Title: Proteins of the bran layers of mature oat (Avena sativa) grain [1-227 of 2729]

Bran was cut by scalpel from sections of mature, dry oat grains. The regions were chosen after MALDI imaging of small molecules and lipids split the section into compartments. In this study, bran takes in the outer seed coat together with the aleurone and sub-aleurone layers, which could not be separated from one another.

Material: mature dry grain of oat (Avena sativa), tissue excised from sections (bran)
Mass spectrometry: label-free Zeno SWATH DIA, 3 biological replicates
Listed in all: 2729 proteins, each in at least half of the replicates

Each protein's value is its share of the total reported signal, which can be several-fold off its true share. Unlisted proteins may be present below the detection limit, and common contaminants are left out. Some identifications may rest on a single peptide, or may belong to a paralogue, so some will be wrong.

gene	protein_name	organism	abundance (ppm)
SSG1	12S seed storage globulin 1	Avena sativa	68000
Zlp	Zeamatin	Zea mays	38000
AVE3	Avenin-3	Avena sativa	35000
SSG2	12S seed storage globulin 2	Avena sativa	30000
PINB	Puroindoline-B	Triticum aestivum	25000
OsI_13867	Cupincin	Oryza sativa	23000
IAT2	Alpha-amylase/trypsin inhibitor CMb	Hordeum vulgare	23000
AVEN	Avenin	Avena sativa	21000
IAAC2	Alpha-amylase/trypsin inhibitor CM2	Triticum aestivum	17000
SPZ2B	Serpin-Z2B	Triticum aestivum	15000
IAA1	Alpha-amylase inhibitor 0.19	Triticum aestivum	14000
GLU-D1-2B	Glutenin, high molecular weight subunit DY10	Triticum aestivum	14000
PXG1	Peroxygenase 1	Avena sativa	14000
CHI1	26 kDa endochitinase 1	Hordeum vulgare	14000
RA5	Seed allergenic protein RA5	Oryza sativa	13000
GDBB	Gamma-gliadin B	Triticum aestivum	12000
H41	Histone H4 variant TH011	Triticum aestivum	12000
GAPC2	Glyceraldehyde-3-phosphate dehydrogenase 2, cytosolic	Oryza sativa	11000
2ODD11	2-oxoglutarate-dependent dioxygenase 11	Oryza sativa	11000
LTP1	Non-specific lipid-transfer protein 1	Hordeum vulgare	10000
H2B1	Histone H2B.1	Zea mays	9800
IMA1	Alpha-amylase inhibitor 0.28	Triticum aestivum	9400
At2g18540	Vicilin-like seed storage protein At2g18540	Arabidopsis thaliana	9200
Os05g0567100	Aspartic proteinase oryzasin-1	Oryza sativa	8300
Os03g0663800	63 kDa globulin-like protein	Oryza sativa	8100
Os05g0140800	Glucose and ribitol dehydrogenase homolog	Oryza sativa	7300
IAT1	Alpha-amylase/trypsin inhibitor CMa	Hordeum vulgare	7000
BLT63	Elongation factor 1-alpha	Hordeum vulgare	6500
E13B	Glucan endo-1,3-beta-glucosidase GII	Hordeum vulgare	6400
OLE18	Oleosin Zm-II	Zea mays	6300
YKT61	VAMP-like protein YKT61	Arabidopsis thaliana	5900
PER1	1-Cys peroxiredoxin PER1	Triticum aestivum	5700
WAXY	Granule-bound starch synthase 1, chloroplastic/amyloplastic	Hordeum vulgare	5700
HSP21	17.5 kDa class II heat shock protein	Zea mays	5300
SS1	Sucrose synthase 1	Hordeum vulgare	5200
IAAT	Alpha-amylase/trypsin inhibitor	Eleusine coracana	5100
PDI	Protein disulfide-isomerase	Triticum aestivum	4900
AVESA.00001b.r3.1Ag0001894	uncharacterized		4800
PR4B	Wheatwin-2	Triticum aestivum	4600
OLE16	Oleosin 16 kDa	Oryza sativa	4500
Os02g0637000	Putative ripening-related protein 2	Oryza sativa	4500
Os03g0162200/Os10g0418000	Probable histone H2A variant 1	Oryza sativa	4200
DHAR1	Probable glutathione S-transferase DHAR1, cytosolic	Oryza sativa	3900
FBA1	Fructose-bisphosphate aldolase 1, cytoplasmic	Oryza sativa	3800
SODCC.2	Superoxide dismutase [Cu-Zn] 4AP	Zea mays	3600
GF14B	14-3-3-like protein GF14-B	Oryza sativa	3300
SUS1	Sucrose synthase 1	Oryza sativa	3200
HSP21	Small heat shock protein, chloroplastic	Triticum aestivum	3200
LOS1	Elongation factor 2	Arabidopsis thaliana	3100
BIPE3	Luminal-binding protein 3	Zea mays	3100
UGPA	UTP--glucose-1-phosphate uridylyltransferase	Hordeum vulgare	3000
IAA	Alpha-amylase/trypsin inhibitor	Hordeum vulgare	2900
GAPC	Glyceraldehyde-3-phosphate dehydrogenase 1, cytosolic	Hordeum vulgare	2900
AVESA.00001b.r3.1Dg0001364	uncharacterized		2900
GLYI-11	Lactoylglutathione lyase	Oryza sativa	2700
RPL12C	Large ribosomal subunit protein uL11x	Arabidopsis thaliana	2700
RER6	Protein RETICULATA-RELATED 6, chloroplastic	Arabidopsis thaliana	2700
RPS20	Small ribosomal subunit protein uS10	Oryza sativa	2600
THI1-2	Thiamine thiazole synthase 2, chloroplastic	Sorghum bicolor	2600
GILT	Gamma-interferon-responsive lysosomal thiol protein	Arabidopsis thaliana	2600
RPL9	Large ribosomal subunit protein uL6	Oryza sativa	2400
MDHC	Malate dehydrogenase, cytoplasmic	Zea mays	2300
Os01g0760600	Aspartate aminotransferase, cytoplasmic	Oryza sativa	2200
PPDK1	Pyruvate, phosphate dikinase 1, chloroplastic	Oryza sativa	2200
SAPK2	Serine/threonine-protein kinase SAPK2	Oryza sativa	2100
RPL3	Large ribosomal subunit protein uL3	Oryza sativa	1900
PR12	Pathogenesis-related protein PRB1-2	Hordeum vulgare	1900
RPL13B	Large ribosomal subunit protein eL13z	Arabidopsis thaliana	1900
RPL4A	Large ribosomal subunit protein uL4z	Arabidopsis thaliana	1900
PGKY	Phosphoglycerate kinase, cytosolic	Triticum aestivum	1900
HSP82	Heat shock protein 82	Zea mays	1800
RPL34	Large ribosomal subunit protein eL34	Pisum sativum	1800
Os05g0499100	19 kDa globulin	Oryza sativa	1800
ACT3	Actin-3	Oryza sativa	1800
RPL35B	Large ribosomal subunit protein uL29y	Arabidopsis thaliana	1800
RPS15AA	Small ribosomal subunit protein uS8z/uS8w	Arabidopsis thaliana	1800
ATPA	ATP synthase subunit alpha, mitochondrial	Triticum aestivum	1800
At2g28490	Vicilin-like seed storage protein At2g28490	Arabidopsis thaliana	1700
RPS26	Small ribosomal subunit protein eS26	Oryza sativa	1700
OBAP2A	Oil body-associated protein 2A	Zea mays	1700
TPIS	Triosephosphate isomerase, cytosolic	Zea mays	1600
PDIL1-4	Protein disulfide isomerase-like 1-4	Oryza sativa	1600
ALA2	Alanine aminotransferase 2	Hordeum vulgare	1600
RPS16A	Small ribosomal subunit protein uS9	Oryza sativa	1600
TCTP	Translationally-controlled tumor protein homolog	Triticum aestivum	1600
RPL14A	Large ribosomal subunit protein eL14z	Arabidopsis thaliana	1600
PUS7	Multisubstrate pseudouridine synthase 7	Saccharomyces cerevisiae	1500
RPL10A	Large ribosomal subunit protein uL1	Oryza sativa	1500
SS2	Sucrose synthase 2	Hordeum vulgare	1500
HSP70	Heat shock cognate 70 kDa protein	Petunia hybrida	1500
TRXH	Thioredoxin H1	Oryza sativa	1500
SG12	Large ribosomal subunit protein uL16y	Oryza sativa	1500
ALDR	Aldose reductase	Hordeum vulgare	1500
ASPR	Phytepsin	Hordeum vulgare	1500
MUB1	Ubiquitin-ribosomal protein eS31z fusion protein	Hordeum vulgare	1500
RPS9C	Small ribosomal subunit protein uS4y	Arabidopsis thaliana	1400
R40C1	Ricin B-like lectin R40C1	Oryza sativa	1400
RPS2D	Small ribosomal subunit protein uS5w	Arabidopsis thaliana	1400
RPL36C	Large ribosomal subunit protein eL36x	Arabidopsis thaliana	1400
HSP70-14	Heat shock 70 kDa protein 14	Arabidopsis thaliana	1400
H2A	Histone H2A	Zea mays	1400
RST1	Protein RST1	Arabidopsis thaliana	1400
RACK1A	Small ribosomal subunit protein RACK1z	Oryza sativa	1400
RPS19A	Small ribosomal subunit protein eS19	Oryza sativa	1300
RPS8	Small ribosomal subunit protein eS8	Oryza sativa	1300
RPL6	Large ribosomal subunit protein eL6	Mesembryanthemum crystallinum	1300
TIP3-1	Probable aquaporin TIP3-1	Oryza sativa	1300
GRXC6	Glutaredoxin-C6	Oryza sativa	1300
RPS3A	Small ribosomal subunit protein eS1	Oryza sativa	1300
TIF3K1	Eukaryotic translation initiation factor 3 subunit K	Oryza sativa	1300
FRK2	Fructokinase-2	Oryza sativa	1300
SBE1	1,4-alpha-glucan-branching enzyme, chloroplastic/amyloplastic	Oryza sativa	1300
RAN2	GTP-binding nuclear protein Ran-2	Oryza sativa	1300
ATPB	ATP synthase subunit beta, mitochondrial	Oryza sativa	1300
RPS3C	Small ribosomal subunit protein uS3x	Arabidopsis thaliana	1200
RPL18A	Large ribosomal subunit protein eL20	Oryza sativa	1200
GLGS	Glucose-1-phosphate adenylyltransferase small subunit, chloroplastic/amyloplastic	Hordeum vulgare	1200
RPS4	Small ribosomal subunit protein eS4	Oryza sativa	1200
IF4A	Eukaryotic initiation factor 4A	Triticum aestivum	1200
1433A	14-3-3-like protein A	Hordeum vulgare	1200
NDPK1	Nucleoside diphosphate kinase 1	Saccharum officinarum	1100
RPS13	Small ribosomal subunit protein uS15	Zea mays	1100
RPL7C	Large ribosomal subunit protein uL30x	Arabidopsis thaliana	1100
RPL11	Large ribosomal subunit protein uL5	Oryza sativa	1100
Os03g0586800	Lysine--tRNA ligase	Oryza sativa	1100
RIC1	Ras-related protein RIC1	Oryza sativa	1100
TSJT1	Stem-specific protein TSJT1	Nicotiana tabacum	1100
UAM1	UDP-arabinopyranose mutase 1	Oryza sativa	1100
CLPB1	Chaperone protein ClpB1	Oryza sativa	1100
HSD1	11-beta-hydroxysteroid dehydrogenase 1A	Arabidopsis thaliana	1100
SAHH	Adenosylhomocysteinase	Triticum aestivum	1100
CBP2	Serine carboxypeptidase 2	Triticum aestivum	1100
RL171	Large ribosomal subunit protein uL22z	Hordeum vulgare	1100
RPL22B	Large ribosomal subunit protein eL22z	Arabidopsis thaliana	1000
AGI	Root-specific lectin	Hordeum vulgare	1000
TSN1	Ribonuclease TUDOR 1	Arabidopsis thaliana	1000
ENO1	Enolase	Oryza sativa	1000
STO-A	11-beta-hydroxysteroid dehydrogenase A	Arachis hypogaea	1000
UP3	Stress-response A/B barrel domain-containing protein UP3	Arabidopsis thaliana	1000
OLE16	Oleosin 16 kDa	Bromus secalinus	1000
RPL21A	Large ribosomal subunit protein eL21z/eL21y	Arabidopsis thaliana	1000
PAZX	Serpin-ZX	Hordeum vulgare	1000
RPL18B	Large ribosomal subunit protein eL18y	Arabidopsis thaliana	990
RPL27AB	Large ribosomal subunit protein uL15y	Arabidopsis thaliana	990
CYP	Peptidyl-prolyl cis-trans isomerase	Zea mays	980
RPS25B	Small ribosomal subunit protein eS25y	Arabidopsis thaliana	980
AMO	Primary amine oxidase		980
OEP162	Outer envelope pore protein 16-2, chloroplastic	Arabidopsis thaliana	970
BACOVA_02659	Beta-glucosidase BoGH3B	Bacteroides ovatus	960
RPL8	Large ribosomal subunit protein uL2	Solanum lycopersicum	960
H1	Histone H1	Zea mays	960
IF5A1	Eukaryotic translation initiation factor 5A-1	Solanum lycopersicum	940
R40G2	Ricin B-like lectin R40G2	Oryza sativa	930
tal1	Transaldolase 1	Streptomyces avermitilis	920
RPL23A	Large ribosomal subunit protein uL23	Fritillaria agrestis	900
FDH	Formate dehydrogenase, mitochondrial	Hordeum vulgare	900
60SP0	Large ribosomal subunit protein uL10	Oryza sativa	890
EF1B	Elongation factor 1-beta	Triticum aestivum	890
PGM1	Phosphoglucomutase, cytoplasmic	Bromus inermis	890
Os08g0327400	Enoyl-[acyl-carrier-protein] reductase [NADH] 1, chloroplastic	Oryza sativa	890
Sb03g046810	Cationic peroxidase SPC4	Sorghum bicolor	890
SODA.4	Superoxide dismutase [Mn] 3.1, mitochondrial	Zea mays	880
ATPA	ATP synthase subunit alpha, mitochondrial	Oryza sativa	880
RPL7A-1	Large ribosomal subunit protein eL8z	Oryza sativa	880
RPL7B	Large ribosomal subunit protein uL30y	Arabidopsis thaliana	850
GRP1	Glycine-rich RNA-binding protein GRP1A	Sinapis alba	850
AVESA.00001b.r3.1Cg0000048	uncharacterized		850
At1g67280	Probable lactoylglutathione lyase, chloroplastic	Arabidopsis thaliana	840
OLE	Oleosin	Lilium longiflorum	820
RPL23A	Large ribosomal subunit protein uL14x/uL14z/uL14y	Arabidopsis thaliana	820
RPL13AD	Large ribosomal subunit protein uL13w	Arabidopsis thaliana	820
RPS24A	Small ribosomal subunit protein eS24z	Arabidopsis thaliana	810
RS142	Small ribosomal subunit protein uS11y	Zea mays	800
Os12g0623900	5-methyltetrahydropteroyltriglutamate--homocysteine methyltransferase 1	Oryza sativa	800
PEPC	Phosphoenolpyruvate carboxylase 1	Sorghum bicolor	800
RPS10-1	Small ribosomal subunit protein eS10z	Oryza sativa	740
SBE1	1,4-alpha-glucan-branching enzyme 2, chloroplastic/amyloplastic	Zea mays	740
RPS5B	Small ribosomal subunit protein uS7y	Arabidopsis thaliana	740
RPL5A	Large ribosomal subunit protein uL18z	Oryza sativa	740
Os02g0794700	Leucine aminopeptidase 2, chloroplastic	Oryza sativa	730
PRXIIC	Peroxiredoxin-2C	Oryza sativa	730
RPL15	Large ribosomal subunit protein eL15	Petunia hybrida	720
SBEI	1,4-alpha-glucan-branching enzyme 1, chloroplastic/amyloplastic	Pisum sativum	710
ADH1	Alcohol dehydrogenase 1	Hordeum vulgare	700
ACC2	Acetyl-CoA carboxylase 2	Oryza sativa	700
RPL24	Large ribosomal subunit protein eL24	Hordeum vulgare	700
RAB7	Ras-related protein Rab7	Cenchrus ciliaris	700
HSP7M	Heat shock 70 kDa protein, mitochondrial	Phaseolus vulgaris	700
DRPE	Desiccation-related protein PCC13-62	Craterostigma plantagineum	700
RGA3	Putative disease resistance protein RGA3	Solanum bulbocastanum	690
CPN10	10 kDa chaperonin, mitochondrial	Arabidopsis thaliana	690
CDC48D	Cell division control protein 48 homolog D	Arabidopsis thaliana	680
GLX2-2	Hydroxyacylglutathione hydrolase cytoplasmic	Arabidopsis thaliana	670
BMY1	Beta-amylase Tri a 17	Triticum aestivum	670
ENPL	Endoplasmin homolog	Hordeum vulgare	660
VPE1	Vacuolar-processing enzyme beta-isozyme 1	Oryza sativa	650
ADF3	Actin-depolymerizing factor 3	Zea mays	650
EMH2	Em protein H2	Triticum aestivum	640
YSC84	Protein YSC84	Saccharomyces cerevisiae	630
RPS17C	Small ribosomal subunit protein eS17x	Arabidopsis thaliana	620
ASP1	Aspartate aminotransferase, mitochondrial	Arabidopsis thaliana	620
CPN60I	Chaperonin CPN60-1, mitochondrial	Zea mays	610
OXO1	Oxalate oxidase 1	Hordeum vulgare	610
HSP17.6	17.6 kDa class I heat shock protein	Helianthus annuus	610
Os05g0573700	Ketol-acid reductoisomerase, chloroplastic	Oryza sativa	600
RAB28	Late embryogenesis abundant protein 31	Arabidopsis thaliana	600
Os09g0277800	Enoyl-[acyl-carrier-protein] reductase [NADH] 2, chloroplastic	Oryza sativa	600
KAS12	3-oxoacyl-[acyl-carrier-protein] synthase I, chloroplastic	Hordeum vulgare	590
AGP-L	Glucose-1-phosphate adenylyltransferase large subunit, chloroplastic/amyloplastic	Triticum aestivum	590
RPT4B	26S proteasome regulatory subunit S10B homolog B	Arabidopsis thaliana	590
alaXL	Alanyl-tRNA editing protein AlaX-L	Pyrococcus horikoshii	580
NTF2	Nuclear transport factor 2	Oryza sativa	580
ANN1	Annexin D1	Arabidopsis thaliana	580
AGL2	Alpha-glucosidase 2	Bacillus thermoamyloliquefaciens	580
RPS18A	Small ribosomal subunit protein uS13z/uS13y/uS13x	Arabidopsis thaliana	570
IPMSA	2-isopropylmalate synthase A	Solanum pennellii	570
RPS6B	Small ribosomal subunit protein eS6y	Arabidopsis thaliana	570
DEF1	Defensin-like protein 1	Sorghum bicolor	560
CAM-1	Calmodulin-1/11/16	Daucus carota	550
CLP	Chitinase CLP	Oryza sativa	550
ADHIII	Alcohol dehydrogenase class-3	Oryza sativa	540
PU1	Pullulanase 1, chloroplastic	Arabidopsis thaliana	540
RPL26A	Large ribosomal subunit protein uL24z	Arabidopsis thaliana	540
RPL19A	Large ribosomal subunit protein eL19x	Arabidopsis thaliana	540
RPS12	Small ribosomal subunit protein eS12	Hordeum vulgare	530
ACOC			530
ACT7	Actin-7	Oryza sativa	530

Storage proteins dominate the list, led by 12S seed storage globulin 1, with the defence protein zeamatin second, then avenin-3, 12S globulin 2, puroindoline-B, cupincin and alpha-amylase/trypsin inhibitors; endochitinase is also among the larger shares. Oleosins and peroxygenase point to the oil bodies of the aleurone. The values are shares of the total protein signal in the bran, not absolute amounts. Many proteins carry the name of their closest annotated homologue in wheat, rice or Arabidopsis, so labels such as glutenin or gliadin stand for oat prolamin-like homologues, and a hand-cut bran piece may include some adjoining starchy endosperm.